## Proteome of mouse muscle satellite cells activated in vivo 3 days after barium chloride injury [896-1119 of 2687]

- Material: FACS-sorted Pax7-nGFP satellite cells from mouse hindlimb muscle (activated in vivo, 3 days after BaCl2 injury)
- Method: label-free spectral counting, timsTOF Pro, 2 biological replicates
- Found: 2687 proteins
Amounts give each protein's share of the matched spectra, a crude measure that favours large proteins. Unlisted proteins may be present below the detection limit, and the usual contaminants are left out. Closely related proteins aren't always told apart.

Ckmt2 (Creatine kinase S-type, mitochondrial): 0.03%; Pdlim5 (PDZ and LIM domain protein 5): 0.03%; Celf2 (CUGBP Elav-like family member 2): 0.03%; Rad21 (Double-strand-break repair protein rad21 homolog): 0.03%; Ube2l3 (Ubiquitin-conjugating enzyme E2 L3): 0.03%; Banf1 (Barrier-to-autointegration factor): 0.03%; Tbcd (Tubulin-specific chaperone D): 0.03%; Ppan (Suppressor of SWI4 1 homolog): 0.03%; Qki (KH domain-containing RNA-binding protein QKI): 0.03%; Ankrd17 (Ankyrin repeat domain-containing protein 17): 0.03%; Rbm28 (RNA-binding protein 28): 0.03%; Ube3a (Ubiquitin-protein ligase E3A): 0.029%.
Tomm34 (Mitochondrial import receptor subunit TOM34): 0.029%; Cavin2 (Caveolae-associated protein 2): 0.029%; Ubqln2 (Ubiquilin-2): 0.029%; Bpnt1 (3'(2'),5'-bisphosphate nucleotidase 1): 0.029%; Ilk (Scaffold protein ILK): 0.029%; Lrrc47 (Leucine-rich repeat-containing protein 47): 0.029%; Ndufs2 (NADH dehydrogenase [ubiquinone] iron-sulfur protein 2, mitochondrial): 0.029%; Fdps (Farnesyl pyrophosphate synthase): 0.029%; Eloc (Elongin-C): 0.029%; Ccar2 (Cell cycle and apoptosis regulator protein 2): 0.029%; Nxf1 (Nuclear RNA export factor 1): 0.029%; Psma4 (Proteasome subunit alpha type-4): 0.029%.
Dnpep (Aspartyl aminopeptidase): 0.029%; Srprb (Signal recognition particle receptor subunit beta): 0.029%; Pcnp (PEST proteolytic signal-containing nuclear protein): 0.029%; Ewsr1 (RNA-binding protein EWS): 0.029%; Stub1 (E3 ubiquitin-protein ligase CHIP): 0.029%; Carm1 (Histone-arginine methyltransferase CARM1): 0.029%; Wdr12 (Ribosome biogenesis protein WDR12): 0.029%; Sh3glb1 (Endophilin-B1): 0.029%; Ccdc47 (PAT complex subunit CCDC47): 0.029%; Acad9 (Complex I assembly factor ACAD9, mitochondrial): 0.029%; Nmt1 (Glycylpeptide N-tetradecanoyltransferase 1): 0.029%; Eif6 (Eukaryotic translation initiation factor 6): 0.029%.
Dcps (m7GpppX diphosphatase): 0.029%; Mrps9 (Small ribosomal subunit protein uS9m): 0.029%; Cops3 (COP9 signalosome complex subunit 3): 0.029%; Rbbp4 (Histone-binding protein RBBP4): 0.029%; Anp32b (Acidic leucine-rich nuclear phosphoprotein 32 family member B): 0.029%; Nle1 (Notchless protein homolog 1): 0.029%; Farsb (Phenylalanine--tRNA ligase beta subunit): 0.029%; Rab11b (Ras-related protein Rab-11B): 0.029%; Wdr18 (WD repeat-containing protein 18): 0.029%; Nit2 (Omega-amidase NIT2): 0.029%; Acaa2 (3-ketoacyl-CoA thiolase, mitochondrial): 0.029%; Raly (RNA-binding protein Raly): 0.029%.
Pin1 (Peptidyl-prolyl cis-trans isomerase NIMA-interacting 1): 0.029%; Btf3 (Transcription factor BTF3): 0.029%; Kpna3 (Importin subunit alpha-4): 0.029%; Ndufs8 (NADH dehydrogenase [ubiquinone] iron-sulfur protein 8, mitochondrial): 0.028%; Wdr4 (tRNA (guanine-N(7)-)-methyltransferase non-catalytic subunit WDR4): 0.028%; Fau (Ubiquitin-like FUBI-ribosomal protein eS30 fusion protein): 0.028%; Eif1 (Eukaryotic translation initiation factor 1): 0.028%; Hspa1b/Hspa1a (Heat shock 70 kDa protein 1B): 0.028%; Tial1 (Nucleolysin TIAR): 0.028%; Lasp1 (LIM and SH3 domain protein 1): 0.028%; Rab18 (Ras-related protein Rab-18): 0.028%; Tuba1c (Tubulin alpha-1C chain): 0.028%.
Rps20 (Small ribosomal subunit protein uS10): 0.028%; Ppp4r3a (Serine/threonine-protein phosphatase 4 regulatory subunit 3A): 0.028%; H6pd (GDH/6PGL endoplasmic bifunctional protein): 0.028%; Hpx (Hemopexin): 0.028%; Nop14 (Nucleolar protein 14): 0.028%; Por (NADPH--cytochrome P450 reductase): 0.028%; Tpm3 (Tropomyosin alpha-3 chain): 0.028%; Atxn2 (Ataxin-2): 0.028%; Metap1 (Methionine aminopeptidase 1): 0.028%; Me2 (NAD-dependent malic enzyme, mitochondrial): 0.028%; Usp39 (Ubiquitin carboxyl-terminal hydrolase 39): 0.028%; Rps28 (Small ribosomal subunit protein eS28): 0.028%.
Agps (Alkyldihydroxyacetonephosphate synthase, peroxisomal): 0.028%; Timm50 (Mitochondrial import inner membrane translocase subunit TIM50): 0.028%; Slfn9 (Schlafen family member 9): 0.028%; Adnp (Activity-dependent neuroprotector homeobox protein): 0.028%; Hypk (Huntingtin-interacting protein K): 0.027%; Manf (Mesencephalic astrocyte-derived neurotrophic factor): 0.027%; Xab2 (Pre-mRNA-splicing factor SYF1): 0.027%; Sf3b5 (Splicing factor 3B subunit 5): 0.027%; Dnajc2 (DnaJ homolog subfamily C member 2): 0.027%; Atad3a (ATPase family AAA domain-containing protein 3A): 0.027%; Cndp2 (Cytosolic non-specific dipeptidase): 0.027%; Cul1 (Cullin-1): 0.027%.
Kpna4 (Importin subunit alpha-3): 0.027%; Nsf (Vesicle-fusing ATPase): 0.027%; Gtf2f1 (General transcription factor IIF subunit 1): 0.027%; Akr1a1 (Aldo-keto reductase family 1 member A1): 0.027%; Nucb1 (Nucleobindin-1): 0.027%; Cherp (Calcium homeostasis endoplasmic reticulum protein): 0.027%; Prkaca (cAMP-dependent protein kinase catalytic subunit alpha): 0.027%; Pepd (Xaa-Pro dipeptidase): 0.027%; Nufip2 (FMR1-interacting protein NUFIP2): 0.027%; Yme1l1 (ATP-dependent zinc metalloprotease YME1L1): 0.027%; Plk1 (Serine/threonine-protein kinase PLK1): 0.027%; Brix1 (Ribosome biogenesis protein BRX1 homolog): 0.027%.
Far1 (Fatty acyl-CoA reductase 1): 0.027%; Exosc9 (Exosome complex component RRP45): 0.027%; Bclaf1 (Bcl-2-associated transcription factor 1): 0.027%; Slc25a11 (Mitochondrial 2-oxoglutarate/malate carrier protein): 0.027%; Hspa4l (Heat shock 70 kDa protein 4L): 0.027%; Arpc3 (Actin-related protein 2/3 complex subunit 3): 0.027%; Kpna6 (Importin subunit alpha-7): 0.027%; Igf2r (Cation-independent mannose-6-phosphate receptor): 0.027%; Rpl22 (Large ribosomal subunit protein eL22): 0.027%; Rplp1 (Large ribosomal subunit protein P1): 0.027%; Pelp1 (Proline-, glutamic acid- and leucine-rich protein 1): 0.027%; Atp6v1b2 (V-type proton ATPase subunit B, brain isoform): 0.027%.
Tbl1x (F-box-like/WD repeat-containing protein TBL1X): 0.027%; Utp14a (U3 small nucleolar RNA-associated protein 14 homolog A): 0.027%; Srsf10 (Serine/arginine-rich splicing factor 10): 0.027%; Utp18 (U3 small nucleolar RNA-associated protein 18 homolog): 0.027%; Ppp2r2a (Serine/threonine-protein phosphatase 2A 55 kDa regulatory subunit B alpha isoform): 0.027%; Zwilch (Protein zwilch homolog): 0.027%; Aatf (Protein AATF): 0.027%; Rnf213 (E3 ubiquitin-protein ligase RNF213): 0.027%; Hp1bp3 (Heterochromatin protein 1-binding protein 3): 0.027%; Nup214 (Nuclear pore complex protein Nup214): 0.027%; Tmed2 (Transmembrane emp24 domain-containing protein 2): 0.027%; Smpd4 (Sphingomyelin phosphodiesterase 4): 0.027%.
Larp4 (La-related protein 4): 0.027%; Arpc2 (Actin-related protein 2/3 complex subunit 2): 0.027%; Nae1 (NEDD8-activating enzyme E1 regulatory subunit): 0.026%; Uchl5 (Ubiquitin carboxyl-terminal hydrolase isozyme L5): 0.026%; Cul5 (Cullin-5): 0.026%; Pmpca (Mitochondrial-processing peptidase subunit alpha): 0.026%; Ncaph (Condensin complex subunit 2): 0.026%; Ahsa1 (Activator of 90 kDa heat shock protein ATPase homolog 1): 0.026%; Actl6a (Actin-like protein 6A): 0.026%; Cox5a (Cytochrome c oxidase subunit 5A, mitochondrial): 0.026%; Pgm1 (Phosphoglucomutase-1): 0.026%; Ctsl (Procathepsin L): 0.026%.
Wbp11 (WW domain-binding protein 11): 0.026%; Cops6 (COP9 signalosome complex subunit 6): 0.026%; Dhx36 (ATP-dependent DNA/RNA helicase DHX36): 0.026%; Mrps27 (Small ribosomal subunit protein mS27): 0.026%; Dpysl3 (Dihydropyrimidinase-related protein 3): 0.026%; Baz1a (Bromodomain adjacent to zinc finger domain protein 1A): 0.026%; Hprt1 (Hypoxanthine-guanine phosphoribosyltransferase): 0.026%; U2af1 (Splicing factor U2AF 35 kDa subunit): 0.026%; Rpl38 (Large ribosomal subunit protein eL38): 0.026%; Txlna (Alpha-taxilin): 0.026%; Pacsin2 (Protein kinase C and casein kinase substrate in neurons protein 2): 0.026%; Eif1ax (Eukaryotic translation initiation factor 1A, X-chromosomal): 0.026%.
Adgre5 (Adhesion G protein-coupled receptor E5): 0.026%; Snrpe (Small nuclear ribonucleoprotein E): 0.026%; Pnpt1 (Polyribonucleotide nucleotidyltransferase 1, mitochondrial): 0.026%; Stt3a (Dolichyl-diphosphooligosaccharide--protein glycosyltransferase subunit STT3A): 0.026%; Gnl2 (Nucleolar GTP-binding protein 2): 0.026%; Atp13a1 (Endoplasmic reticulum transmembrane helix translocase): 0.026%; Atp5pb (ATP synthase peripheral stalk subunit b, mitochondrial): 0.026%; Exosc10 (Exosome complex component 10): 0.026%; Sec23a (Protein transport protein Sec23A): 0.026%; Cand2 (Cullin-associated NEDD8-dissociated protein 2): 0.026%; Cpsf2 (Cleavage and polyadenylation specificity factor subunit 2): 0.026%; Esyt2 (Extended synaptotagmin-2): 0.026%.
Cat (Catalase): 0.025%; Efl1 (Elongation factor-like GTPase 1): 0.025%; Snrpf (Small nuclear ribonucleoprotein F): 0.025%; Hint1 (Adenosine 5'-monophosphoramidase HINT1): 0.025%; Ppp6c (Serine/threonine-protein phosphatase 6 catalytic subunit): 0.025%; Dhfr (Dihydrofolate reductase): 0.025%; Prpf31 (U4/U6 small nuclear ribonucleoprotein Prp31): 0.025%; Dcaf13 (DDB1- and CUL4-associated factor 13): 0.025%; Opa1 (Dynamin-like GTPase OPA1, mitochondrial): 0.025%; Plg (Plasminogen): 0.025%; Ddx56 (Probable ATP-dependent RNA helicase DDX56): 0.025%; Celf1 (CUGBP Elav-like family member 1): 0.025%.
Eci1 (Enoyl-CoA delta isomerase 1, mitochondrial): 0.025%; Nup54 (Nuclear pore complex protein Nup54): 0.025%; Prmt5 (Protein arginine N-methyltransferase 5): 0.025%; Pnn (Pinin): 0.025%; Pdlim4 (PDZ and LIM domain protein 4): 0.024%; Ctbp2 (C-terminal-binding protein 2): 0.024%; Crk (Adapter molecule crk): 0.024%; Tk1 (Thymidine kinase, cytosolic): 0.024%; Cpne3 (Copine-3): 0.024%; Gps1 (COP9 signalosome complex subunit 1): 0.024%; Bzw2 (eIF5-mimic protein 1): 0.024%; Luc7l2 (Putative RNA-binding protein Luc7-like 2): 0.024%.
Mrps22 (Small ribosomal subunit protein mS22): 0.024%; Cpsf6 (Cleavage and polyadenylation specificity factor subunit 6): 0.024%; Psap (Prosaposin): 0.024%; Crkl (Crk-like protein): 0.024%; Tyms (Thymidylate synthase): 0.024%; Rab1b (Ras-related protein Rab-1B): 0.024%; Samhd1 (Deoxynucleoside triphosphate triphosphohydrolase SAMHD1): 0.024%; Uba6 (Ubiquitin-like modifier-activating enzyme 6): 0.024%; Hba (Hemoglobin subunit alpha): 0.024%; Ogt (UDP-N-acetylglucosamine--peptide N-acetylglucosaminyltransferase 110 kDa subunit): 0.024%; Idi1 (Isopentenyl-diphosphate Delta-isomerase 1): 0.024%; Skic8 (Superkiller complex protein 8): 0.024%.
Echs1 (Enoyl-CoA hydratase, mitochondrial): 0.024%; Dek (Protein DEK): 0.024%; Pno1 (RNA-binding protein PNO1): 0.024%; Pck2 (Phosphoenolpyruvate carboxykinase [GTP], mitochondrial): 0.024%; Rab21 (Ras-related protein Rab-21): 0.024%; Pabpn1 (Polyadenylate-binding protein 2): 0.024%; Akr1b8 (Aldose reductase-related protein 2): 0.024%; Snw1 (SNW domain-containing protein 1): 0.024%; Ptpn12 (Tyrosine-protein phosphatase non-receptor type 12): 0.024%; Pak2 (Serine/threonine-protein kinase PAK 2): 0.024%; Eif3k (Eukaryotic translation initiation factor 3 subunit K): 0.024%; Rbpj (Recombining binding protein suppressor of hairless): 0.024%.
Atp5me (ATP synthase F(0) complex subunit e, mitochondrial): 0.024%; Mif (Macrophage migration inhibitory factor): 0.024%; Psmb6 (Proteasome subunit beta type-6): 0.024%; Mrps23 (Small ribosomal subunit protein mS23): 0.024%; Hp (Haptoglobin): 0.024%; Zc3h15 (Zinc finger CCCH domain-containing protein 15): 0.024%; Hmgb3 (High mobility group protein B3): 0.024%; Rfc5 (Replication factor C subunit 5): 0.024%; Nup50 (Nuclear pore complex protein Nup50): 0.024%; Mrpl41 (Large ribosomal subunit protein mL41): 0.023%; Nploc4 (Nuclear protein localization protein 4 homolog): 0.023%; Ube2k (Ubiquitin-conjugating enzyme E2 K): 0.023%.
Vrk1 (Serine/threonine-protein kinase VRK1): 0.023%; Nvl (Nuclear valosin-containing protein-like): 0.023%; Bcas2 (Pre-mRNA-splicing factor SPF27): 0.023%; Hnrnpul1 (Heterogeneous nuclear ribonucleoprotein U-like protein 1): 0.023%; Vapa (Vesicle-associated membrane protein-associated protein A): 0.023%; Thumpd1 (THUMP domain-containing protein 1): 0.023%; Cdv3 (Protein CDV3): 0.023%; Clns1a (Methylosome subunit pICln): 0.023%.